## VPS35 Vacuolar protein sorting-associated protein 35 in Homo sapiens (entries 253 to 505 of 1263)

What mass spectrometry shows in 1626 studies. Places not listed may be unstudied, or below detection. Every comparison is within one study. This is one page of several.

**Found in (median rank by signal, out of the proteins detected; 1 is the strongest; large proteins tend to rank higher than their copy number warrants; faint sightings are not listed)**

• U937 cells  no. 500 of 5400 (6 studies, 390 to 1600)
• Caco-2 cells  no. 460 of 4500 (7 studies, 140 to 800)
• pluripotent stem cell-derived neurons  no. 440 of 4100 (1 study)
• RERF-LC-KJ cells  no. 390 of 3300 (1 study)
• kidney tubulointerstitium  no. 570 of 6800 (1 study)
• EA.hy926 cells  no. 620 of 7900 (2 studies, 460 to 770)
• myoblasts (Homo sapiens with Zika virus)  no. 400 of 3300 (1 study)
• ReN-derived astrocytes  no. 340 of 2300 (1 study)
• melanoma  no. 600 of 7300 (3 studies, 440 to 920)
• lung alveoli  no. 290 of 1700 (1 study)
• CHP-212 cells  no. 310 of 1900 (1 study)
• SQ20B cells  no. 400 of 3200 (1 study)
• pancreatic tumor  no. 500 of 5100 (4 studies, 330 to 740)
• skin-derived mast cells  no. 450 of 4100 (1 study)
• thyroid gland  no. 440 of 4000 (3 studies, 430 to 800)
• HaCaT cells (Homo sapiens with Human alphaherpesvirus 1)  no. 540 of 5800 (1 study)
• KBM-7 cells  no. 610 of 7500 (1 study)
• brainstem  no. 450 of 4000 (1 study)
• colon mucosa  no. 430 of 3700 (4 studies, 380 to 480)
• germinal vesicle oocytes  no. 550 of 6000 (1 study)
• MFM223 and MDA-MB-231 cells  no. 590 of 6900 (1 study)
• chorionic villi  no. 240 of 1100 (2 studies, 220 to 260)
• iPS cells  no. 440 of 3800 (4 studies, 310 to 950)
• HMy2.C1R cells  no. 630 of 7700 (1 study)
• 22Rv1 cells  no. 510 of 5100 (9 studies, middle half 460 to 970)
• A673 cells  no. 550 of 5900 (2 studies, 510 to 590)
• keratinocytes  no. 460 of 4100 (6 studies, 210 to 640)
• Flp-In 293 cells  no. 630 of 7700 (1 study)
• iPSC-derived podocytes  no. 420 of 3400 (1 study)
• KGN cells  no. 460 of 4100 (3 studies, 410 to 560)
• lung adenocarcinoma cells  no. 610 of 7100 (2 studies, 530 to 680)
• MRC-5 cells  no. 430 of 3500 (3 studies, 340 to 520)
• mesenchymal stem cells  no. 500 of 4800 (4 studies, 370 to 610)
• ACHN cells  no. 420 of 3400 (1 study)
• fibroblasts  no. 550 of 5700 (6 studies, 410 to 710)
• RPTEC/TERT1 cells  no. 420 of 3300 (2 studies, 380 to 460)
• naive pluripotent stem cells  no. 480 of 4300 (1 study)
• JSQ-3 cells  no. 410 of 3300 (1 study)
• THP-1 cells (Homo sapiens with Semliki Forest virus)  no. 510 of 4900 (1 study)
• blood outgrowth endothelial cells  no. 660 of 8300 (1 study)
• BT-20 cells  no. 570 of 6000 (2 studies, 510 to 620)
• HFF-1 cells  no. 500 of 4700 (4 studies, 470 to 990)
• myospheres  no. 360 of 2500 (1 study)
• BLM cells  no. 640 of 7700 (1 study)
• Calu-3 cells  no. 630 of 7400 (2 studies, 550 to 720)
• colon  no. 480 of 4300 (9 studies, middle half 460 to 830)
• gingival fibroblasts (Homo sapiens with Human alphaherpesvirus 1)  no. 530 of 5200 (1 study)
• glomerulus  no. 300 of 1600 (6 studies, 210 to 390)
• SiHa cells  no. 280 of 1400 (1 study)
• HAP1 cells  no. 620 of 7000 (12 studies, middle half 430 to 780)
• MKL-1 cells (Homo sapiens with Merkel cell polyomavirus)  no. 460 of 3900 (1 study)
• neural stem cells  no. 680 of 8400 (2 studies, 560 to 800)
• ovarian carcinoma  no. 490 of 4400 (1 study)
• bronchial epithelial cells  no. 450 of 3700 (3 studies, 280 to 780)
• circulating osteoprogenitor cells  no. 400 of 2900 (1 study)
• teratoma  no. 440 of 3400 (1 study)
• memory T cells  no. 560 of 5500 (1 study)
• CD34+ bone marrow cells  no. 480 of 4100 (1 study)
• KG-1a cells  no. 580 of 6000 (1 study)
• lung microvascular endothelial cells  no. 510 of 4600 (1 study)
• 1BR3-hTERT cells  no. 650 of 7400 (1 study)
• peripheral blood leukocytes  no. 480 of 4100 (1 study)
• RD cells  no. 670 of 7700 (2 studies, 580 to 760)
• dermis  no. 380 of 2500 (2 studies, 280 to 480)
• jejunal enteroids  no. 620 of 6700 (1 study)
• stem cell-derived cardiomyocyte aggregates  no. 480 of 4000 (1 study)
• EGI-1 cells  no. 580 of 5800 (1 study)
• BT40 cells  no. 520 of 4600 (1 study)
• fibroblasts (Homo sapiens with Human betaherpesvirus 5)  no. 630 of 6900 (1 study)
• UPMM2 cells  no. 420 of 3000 (1 study)
• gastric cancer cell lines  no. 660 of 7500 (1 study)
• bone marrow mesenchymal stromal cells  no. 530 of 4800 (2 studies, 470 to 590)
• SCC61 cells  no. 440 of 3300 (1 study)
• HepAD38 cells  no. 510 of 4400 (1 study)
• iPSC-derived midbrain dopaminergic neurons  no. 630 of 6800 (2 studies, 470 to 790)
• Ewing sarcoma xenograft tumors (Homo sapiens with Mus musculus)  no. 580 of 5600 (1 study)
• trophectoderm stem cells  no. 420 of 3000 (1 study)
• WI-38 cells  no. 390 of 2500 (1 study)
• A549 cells (Homo sapiens with Severe acute respiratory syndrome coronavirus 2)  no. 500 of 4100 (4 studies, 350 to 550)
• testis  no. 480 of 3900 (2 studies, 430 to 540)
• bone marrow mesenchymal stem cells  no. 490 of 4000 (3 studies, 440 to 1200)
• A-498 cells  no. 570 of 5300 (2 studies, 510 to 630)
• TEX cells  no. 640 of 6800 (1 study)
• UMRC-2 cells  no. 380 of 2400 (1 study)
• U2OS cells  no. 550 of 5000 (19 studies, middle half 490 to 840)
• aortic endothelial cells  no. 610 of 6100 (2 studies, 350 to 870)
• foreskin fibroblasts  no. 430 of 3000 (3 studies, 380 to 450)
• SH-SY5Y cells  no. 660 of 7100 (16 studies, middle half 550 to 810)
• endothelial colony forming cells  no. 710 of 8300 (1 study)
• Hs 766T cells  no. 380 of 2400 (2 studies)
• T-REx-293 cells  no. 660 of 7100 (2 studies, 480 to 840)
• T47D cells  no. 510 of 4300 (8 studies, middle half 460 to 650)
• LNCaP cells  no. 550 of 5000 (8 studies, middle half 380 to 730)
• mesangial cells  no. 660 of 6800 (1 study)
• embryo  no. 270 of 1200 (1 study)
• coronary artery smooth muscle cells  no. 480 of 3600 (2 studies, 390 to 570)
• OCI-Ly1 cells  no. 710 of 7900 (1 study)
• dorsolateral prefrontal cortex  no. 420 of 2800 (1 study)
• CHME3 cells  no. 490 of 3800 (1 study)
• pancreatic tumor epithelium  no. 450 of 3200 (1 study)
• 293T cells  no. 590 of 5400 (2 studies, 460 to 710)
• valve interstitial cells  no. 700 of 7600 (1 study)
• HUVEC  no. 620 of 6000 (7 studies, 420 to 870)
• CD8+ T cell clones  no. 430 of 2800 (1 study)
• SD-1 cells  no. 610 of 5700 (1 study)
• lung endothelial cells  no. 740 of 8500 (1 study)
• adrenal medulla  no. 400 of 2400 (1 study)
• neutrophils  no. 430 of 2900 (5 studies, 320 to 1000)
• 2-cell embryo  no. 630 of 6100 (1 study)
• mature scar  no. 300 of 1400 (1 study)
• NCI-H2030 cells  no. 610 of 5600 (2 studies, 570 to 650)
• bone marrow reticulocytes  no. 340 of 1700 (1 study)
• HFF-1 cells (Homo sapiens with Monkeypox virus)  no. 450 of 3000 (1 study)
• kidney endothelial cells  no. 750 of 8500 (1 study)
• myoblasts  no. 420 of 2700 (2 studies, 380 to 460)
• K029A cells  no. 660 of 6600 (1 study)
• A549 cells (Homo sapiens with Influenza A virus)  no. 690 of 7100 (4 studies, 380 to 920)
• liver endothelial cells  no. 750 of 8400 (1 study)
• HT-29 cells  no. 690 of 7100 (6 studies, 530 to 1400)
• 293T cells (Homo sapiens with Severe acute respiratory syndrome coronavirus 2)  no. 710 of 7600 (1 study)
• Panc-1 cells  no. 620 of 5600 (8 studies, middle half 550 to 1000)
• substantia nigra  no. 470 of 3200 (4 studies, 240 to 690)
• ileum  no. 490 of 3500 (1 study)
• triple-negative breast cancer cells  no. 390 of 2300 (1 study)
• monocyte-derived macrophages  no. 520 of 3900 (10 studies, middle half 260 to 650)
• HBEC3-KT cells  no. 560 of 4600 (1 study)
• THP-1 macrophages  no. 520 of 4000 (10 studies, middle half 360 to 670)
• A2780 cells  no. 650 of 6100 (4 studies, 80 to 1100)
• SK-N-BE(2) cells (Homo sapiens with Human alphaherpesvirus 3)  no. 620 of 5600 (1 study)
• brain endothelial cells  no. 770 of 8500 (1 study)
• MOLM-13 cells  no. 590 of 4800 (4 studies, 430 to 1100)
• AC16 cells  no. 680 of 6500 (2 studies, 660 to 690)
• DU145 cells  no. 660 of 6200 (2 studies, 380 to 950)
• PeTa cells  no. 510 of 3700 (1 study)
• MUTZ-3 cells  no. 550 of 4200 (1 study)
• Hep3B2.1-7 cells  no. 690 of 6600 (1 study)
• U1 cells (Homo sapiens with Human immunodeficiency virus 1)  no. 680 of 6400 (1 study)
• exocrine pancreas  no. 650 of 5800 (2 studies, 600 to 700)
• skin organoid epidermis  no. 720 of 7100 (1 study)
• A375 cells  no. 650 of 5800 (15 studies, middle half 610 to 820)
• olfactory mucosa  no. 490 of 3300 (1 study)
• kidney tubules  no. 600 of 5000 (1 study)
• SK-MEL-147 cells  no. 760 of 8000 (1 study)
• brain  no. 580 of 4700 (5 studies, 320 to 820)
• articular chondrocytes  no. 540 of 4000 (2 studies, 470 to 610)
• SW620 cells  no. 610 of 5000 (6 studies, 480 to 940)
• liver metastasis  no. 720 of 7000 (1 study)
• A431/CCKBR cells  no. 510 of 3500 (1 study)
• telencephalic organoids  no. 660 of 5900 (1 study)
• gastric tumor tissue immune cells  no. 350 of 1600 (1 study)
• pancreatic stellate cells  no. 450 of 2800 (2 studies, 330 to 580)
• cultured breast cell line  no. 720 of 6900 (1 study)
• iPSC-derived astrocytes  no. 720 of 6800 (4 studies, 580 to 810)
• sonicate fluid  no. 450 of 2700 (1 study)
• KM12 cells  no. 640 of 5500 (2 studies, 580 to 710)
• SaOS-2 cells  no. 640 of 5400 (2 studies, 300 to 970)
• PNT1A cells  no. 630 of 5300 (1 study)
• RPE1 cells  no. 480 of 3000 (5 studies, 360 to 1200)
• SW480 cells  no. 700 of 6500 (9 studies, middle half 600 to 820)
• Merkel cell carcinoma xenograft tumor (Homo sapiens with Mus musculus)  no. 910 of 11000 (1 study)
• HaCaT cells  no. 500 of 3200 (8 studies, middle half 340 to 600)
• LM2 cells  no. 760 of 7400 (1 study)
• colorectal tumor  no. 560 of 4000 (5 studies, 500 to 860)
• bone marrow leukemic blasts  no. 420 of 2200 (1 study)
• 3D bone model  no. 520 of 3300 (1 study)
• pancreas  no. 530 of 3600 (6 studies, 160 to 970)
• VCaP cells  no. 710 of 6300 (2 studies, 380 to 1000)
• induced regulatory T cells  no. 530 of 3500 (1 study)
• QBI-293 cells  no. 750 of 7000 (1 study)
• fibroblastic foci  no. 400 of 2000 (2 studies, 340 to 460)
• Hs68 cells  no. 300 of 1200 (1 study)
• Ramos cells  no. 600 of 4500 (5 studies, 590 to 1100)
• gastric tumor stroma  no. 350 of 1500 (1 study)
• leukemic stem/progenitor cells  no. 800 of 7800 (1 study)
• carotid atherosclerotic plaque  no. 500 of 3000 (2 studies, 300 to 690)
• SK-MEL-2 cells  no. 730 of 6600 (1 study)
• THP-1 cells  no. 600 of 4400 (20 studies, middle half 470 to 750)
• prostate tumor xenograft  no. 350 of 1500 (1 study)
• temporal lobe  no. 550 of 3800 (1 study)
• iPSC-derived cardiac cells  no. 750 of 6800 (1 study)
• D283 Med cells  no. 880 of 9600 (1 study)
• GSC456 glioblastoma stem cells  no. 760 of 7000 (1 study)
• cholangiocytes  no. 780 of 7500 (1 study)
• glioma stem cells  no. 760 of 7000 (3 studies, 500 to 1000)
• HPNE cells  no. 640 of 4900 (1 study)
• meninges  no. 480 of 2800 (2 studies, 420 to 540)
• HCA2 fibroblasts  no. 400 of 2000 (1 study)
• exocrine pancreas parenchyma  no. 450 of 2500 (1 study)
• infrarenal aorta  no. 440 of 2300 (1 study)
• hTERT-BJ-5ta fibroblasts  no. 440 of 2300 (1 study)
• OVCAR-8 cells  no. 710 of 6000 (3 studies, 560 to 750)
• HEK293 Flp-In cells  no. 840 of 8400 (1 study)
• PL45 cells  no. 460 of 2500 (1 study)
• occipital cortex  no. 570 of 3800 (1 study)
• SW480 and SW620 cells  no. 560 of 3700 (1 study)
• craniopharyngioma  no. 560 of 3600 (1 study)
• SiHa cells (Homo sapiens with Human papillomavirus type 16)  no. 580 of 3900 (1 study)
• cerebral organoids  no. 690 of 5400 (9 studies, middle half 600 to 820)
• pheochromocytoma cells  no. 560 of 3600 (1 study)
• SK-MEL-239 cells  no. 640 of 4700 (1 study)
• MDA-MB-231 cells  no. 600 of 4100 (40 studies, middle half 490 to 780)
• THP-1 cells (Homo sapiens with Mycobacterium marinum)  no. 520 of 3100 (1 study)
• naive T cells  no. 690 of 5400 (1 study)
• HCT116 cells  no. 670 of 5100 (34 studies, middle half 540 to 780)
• mobilized peripheral blood CD34+ cells  no. 860 of 8300 (1 study)
• glioblastoma  no. 550 of 3400 (8 studies, middle half 420 to 730)
• Ishikawa cells  no. 690 of 5400 (2 studies, 550 to 830)
• pericytes  no. 760 of 6500 (1 study)
• glioblastoma tumor  no. 530 of 3100 (1 study)
• colon submucosa/wall  no. 520 of 3000 (1 study)
• KYSE-270 cells  no. 860 of 8300 (1 study)
• OE19 cells  no. 540 of 3200 (1 study)
• AGS cells  no. 690 of 5300 (3 studies, 540 to 700)
• neural progenitor cells  no. 720 of 5700 (5 studies, 380 to 1100)
• Burkitt lymphoma tumor  no. 660 of 4900 (1 study)
• SW48 cells  no. 550 of 3400 (1 study)
• JJN-3 cells  no. 880 of 8400 (1 study)
• middle temporal gyrus  no. 540 of 3200 (1 study)
• MOLT-4 cells  no. 710 of 5600 (2 studies, 620 to 810)
• Capan-2 cells  no. 470 of 2400 (3 studies, 360 to 530)
• H1299 cells  no. 820 of 7300 (3 studies, 470 to 1400)
• monocytes  no. 520 of 2900 (4 studies, 130 to 1000)
• HEK293 cells  no. 710 of 5400 (53 studies, middle half 560 to 900)
• RT-112 cells  no. 490 of 2600 (2 studies, 190 to 790)
• pancreatic islets  no. 660 of 4700 (3 studies, 530 to 740)
• esophagus  no. 510 of 2800 (6 studies, 220 to 1100)
• HPAF-II cells  no. 600 of 3800 (2 studies, 580 to 610)
• kidney  no. 530 of 3000 (9 studies, middle half 460 to 720)
• KARPAS-45 cells  no. 560 of 3400 (1 study)
• metastatic pancreatic ductal adenocarcinoma tumor  no. 810 of 7000 (1 study)
• skin  no. 480 of 2400 (12 studies, middle half 340 to 560)
• HFFF-TERT fibroblasts (Homo sapiens with Human betaherpesvirus 5)  no. 810 of 7000 (2 studies, 780 to 840)
• HGEK-16 gingival keratinocytes  no. 540 of 3100 (1 study)
• H4 cells  no. 700 of 5100 (1 study)
• breast tumor  no. 590 of 3700 (8 studies, middle half 430 to 680)
• HGEK-16 gingival keratinocytes (Homo sapiens with Aggregatibacter aphrophilus with Aggregatibacter actinomycetemcomitans)  no. 560 of 3300 (1 study)
• T-ALL cells  no. 680 of 4800 (2 studies, 620 to 740)
• PC-3 and PC-3M cells  no. 500 of 2600 (1 study)
• monocyte-derived dendritic cells  no. 450 of 2100 (1 study)
• Jurkat cells  no. 760 of 5900 (18 studies, middle half 590 to 860)
• HEK293T cells (Homo sapiens with Severe acute respiratory syndrome coronavirus 2)  no. 710 of 5200 (1 study)
• hippocampus  no. 640 of 4100 (4 studies, 360 to 1100)
• frontal cortex  no. 580 of 3500 (6 studies, 180 to 710)
• jejunal mucosa  no. 790 of 6400 (1 study)
• BT12 cells  no. 480 of 2400 (1 study)
• epithelial cells  no. 530 of 2900 (1 study)
• glomeruli  no. 400 of 1600 (3 studies, 320 to 490)
• epithelium overlying fibroblastic foci  no. 500 of 2500 (1 study)
• A431 cells  no. 780 of 6200 (4 studies, 490 to 900)
• amnion  no. 460 of 2100 (1 study)
• QH cells  no. 590 of 3500 (1 study)
• double-positive cells  no. 760 of 5800 (1 study)
• CFPAC-1 cells  no. 470 of 2200 (2 studies, 450 to 480)